Uncharacterized protein (ACAA2), Cavia porcellus

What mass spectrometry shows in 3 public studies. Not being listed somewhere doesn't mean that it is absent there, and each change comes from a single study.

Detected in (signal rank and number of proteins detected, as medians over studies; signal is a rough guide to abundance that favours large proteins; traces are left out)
- choroid  rank 370 of 6700 (1 study)
- sclera  rank 440 of 6100 (1 study)
- retina  rank 980 of 6600 (1 study)
- cochlea  rank 880 of 1300 (1 study)

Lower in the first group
- left ventricle free wall of guinea pig hearts | aortic constriction plus isoproterenol heart failure vs sham control | 1.3× (n=4)